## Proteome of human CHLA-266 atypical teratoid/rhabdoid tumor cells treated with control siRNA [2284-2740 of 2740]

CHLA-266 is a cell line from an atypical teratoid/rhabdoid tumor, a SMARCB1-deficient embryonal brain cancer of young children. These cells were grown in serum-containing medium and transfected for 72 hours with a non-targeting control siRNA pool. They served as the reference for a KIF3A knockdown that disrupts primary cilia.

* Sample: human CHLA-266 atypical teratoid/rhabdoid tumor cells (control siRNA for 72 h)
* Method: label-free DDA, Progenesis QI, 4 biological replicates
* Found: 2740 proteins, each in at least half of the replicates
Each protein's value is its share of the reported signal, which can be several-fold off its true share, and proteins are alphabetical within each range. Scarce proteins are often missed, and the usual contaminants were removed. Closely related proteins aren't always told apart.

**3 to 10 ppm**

* AACS
* AARSD1
* ABCA3
* ABCB7
* ABCD3
* ACAD11
* ADD3
* AFG2A
* AIDA
* AK1
* AKAP8
* ALG1
* ALG2
* ANAPC1
* ANAPC5
* ANAPC7
* AP1B1
* APP
* ARAF
* ARFGAP2
* ARHGEF1
* ARHGEF7
* ASNS
* ATG3
* ATP6V1F
* ATPAF2
* ATRX
* AUH
* AURKB
* BIRC6
* BMPR1A
* BRAT1
* C17orf75
* C3
* CASP7
* CASP8
* CCNH
* CD2BP2
* CDC23
* CDC73
* CDH3
* CDK5RAP3
* CENPV
* CERS4
* CHAF1B
* CHD1L
* CLASP1
* CLGN
* CMTR1
* CNOT7
* COIL
* COLGALT2
* COMTD1
* COPS5
* COPS7A
* CORO1A
* CPD
* CRKL
* CROT
* CUL2
* CUL4A
* CUL5
* CYB5R1
* DCAF13
* DDX51
* DEGS1
* DHODH
* DHRS1
* DHX29
* DHX57
* DNMT3A
* DRG2
* DSEL
* DTX3L
* ECD
* EED
* EFL1
* ELMO2
* ELP3
* EML2
* ESF1
* EXOC2
* EXOC3
* EXOC5
* EXOC8
* EXOG
* EXOSC4
* FAM91A1
* FGD4
* FHIP2A
* FNDC3B
* FTO
* GGCT
* GNA11
* GOLGB1
* GOLPH3
* GSTM3
* GTF3C1
* GTF3C2
* GTF3C5
* GXYLT1
* HDAC6
* HIP1
* HK2
* HOOK3
* HPF1
* HSDL1
* HSPG2
* HTRA2
* IFIH1
* IFIT5
* INTS9
* IQGAP3
* IRF2BP1
* ITCH
* ITM2B
* ITPK1
* JMJD6
* KDM3B
* KIF11
* KNTC1
* L3HYPDH
* LEO1
* LIG1
* LPP
* LRP10
* LRWD1
* MAP2K1
* MARS2
* MDN1
* MED17
* METTL1
* MFF
* MGAT2
* MIA3
* MPHOSPH10
* MRPL16
* MRPL21
* MRPL24
* MRPS26
* MTOR
* MTX1
* NAA35
* NACC1
* NADK2
* NBN
* NCAPG
* NDUFAF2
* NDUFAF7
* NDUFB4
* NELFB
* NIT1
* NLRP2
* NOP16
* NOP9
* NPC1
* ORC4
* ORC5
* OSGEP
* OSMR
* OSTF1
* OXA1L
* PAK1IP1
* PANK4
* PARP14
* PDCL3
* PDHX
* PDIA5
* PEX11B
* PHPT1
* PIGS
* PML
* POLA2
* POLR2A
* PPP1R14B
* PPP4R1
* PREX2
* PRKCI
* PRPF3
* PUS1
* PYGM
* RAB11FIP1
* RAB32
* RAB3B
* RAB3GAP1
* RANBP6
* RARS2
* RBM15
* RBPMS2
* REEP5
* RETSAT
* RFC1
* RIC8A
* RNASEH2B
* RNF130
* RNF20
* RNF213
* RPA2
* RPIA
* RPRD2
* RPUSD3
* RRP7A
* RTF1
* SAAL1
* SART1
* SCAF8
* SCML2
* SCYL1
* SDCBP
* SDF4
* SDK2
* SEC24B
* SEC24D
* SEL1L
* SF3B4
* SHC1
* SIN3A
* SKIC2
* SLC4A1AP
* SLC5A3
* SMPDL3B
* SNW1
* SNX9
* SPART
* SPATS2L
* SPNS1
* SPRYD4
* SPTLC2
* SRP19
* ST8SIA4
* STIM1
* STRIP1
* STX18
* STX6
* SYAP1
* SYNE2
* TAMM41
* TARBP2
* TAX1BP1
* TFB2M
* TFCP2
* TIMMDC1
* TMEM106B
* TMEM126A
* TNFRSF10B
* TOR1A
* TOR1AIP2
* TP53BP2
* TPRKB
* TRIP10
* TRMT1L
* TRMT6
* TRNT1
* TRPC4
* TTN
* TUBGCP2
* UBA5
* UBE2L6
* UBLCP1
* UHRF1
* UQCC2
* USP3
* UTP11
* UTP20
* UTP25
* VAC14
* VPS33A
* VPS33B
* VPS45
* WASHC4
* WDR44
* WRNIP1
* XPOT
* YBEY
* ZDHHC13
* ZDHHC20
* ZFPL1
* ZGPAT
* ZNF622

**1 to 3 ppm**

* ADGRE5
* AFG2B
* ANKRD52
* ANO6
* ARHGAP35
* ARHGEF2
* ASCC2
* ASCC3
* ASF1B
* ASH2L
* ATG4B
* C11orf54
* CDC16
* CDC27
* CERS6
* CLASP2
* CLRN2
* COG6
* CSK
* DCTN4
* DGLUCY
* DHPS
* DHRS7B
* DHX37
* DHX8
* DSG2
* EMC3
* ERBIN
* ESYT2
* EXD2
* FAM114A2
* FAM3C
* FANCI
* FCHO2
* FMR1
* FOXRED1
* GABPA
* GALNT17
* GATAD2B
* GLMN
* GMPPB
* GNG12
* GOLT1B
* HAS3
* HCCS
* HMBS
* IFI35
* IFIT1
* IFRD2
* INTS1
* INTS14
* INTS4
* INTS6
* IPO11
* KIAA2013
* KIDINS220
* LEMD2
* LEMD3
* LMAN2L
* LONP2
* LYAR
* METTL3
* MIA2
* MMTAG2
* MPND
* MSH3
* NBAS
* NCOA7
* NDUFV3
* NF1
* NGLY1
* NOSIP
* NR2F1
* OGFOD1
* OPTN
* OSBPL11
* PARP9
* PARVA
* PATL1
* PAXBP1
* PCM1
* PDXDC1
* PHF3
* POLR2D
* PPP2R5D
* PPP2R5E
* PRIM1
* PSME4
* QPCTL
* QSOX2
* RAP2B
* RBBP5
* RBM47
* RIF1
* RNF40
* RPAP3
* RUFY1
* SAFB2
* SALL2
* SEC16A
* SEC61A2
* SENP3
* SHOC2
* SKIC3
* SLC12A2
* SMARCAD1
* SNX4
* SNX8
* SOAT1
* SPIN1
* SRBD1
* SRR
* STAU2
* TARBP1
* TBC1D13
* TERF2IP
* TEX264
* THOC5
* TMEM160
* TMX4
* TRAPPC5
* TRIP6
* TRMT61A
* TTC4
* URB2
* USP24
* VPS41
* VPS53
* VTA1
* VTI1B
* WIZ
* YY1
* ZC3H4
* ZNF66

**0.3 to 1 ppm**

* APOBEC3C
* ASPSCR1
* ATM
* ATP6V0A2
* BAG5
* CD59
* CDS2
* COX11
* CSNK1D
* DECR2
* DOCK1
* DPYSL2
* ERCC6L
* GATAD2A
* GTPBP10
* HEATR3
* HPS6
* LRCH3
* MAP7D1
* MBD3
* MDC1
* MYO18A
* PCDH17
* POLR1A
* POLRMT
* PTRHD1
* RIGI
* RIMOC1
* RRAGC
* SLC25A17
* SLC29A1
* SLC5A5
* SMARCE1
* STK4
* USP47
* WAPL
* XXYLT1
* ZC3HC1

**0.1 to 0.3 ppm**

* ACSS2
* INTS5
* MYO9B
* UPF2

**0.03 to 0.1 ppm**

* PIK3AP1
* SIL1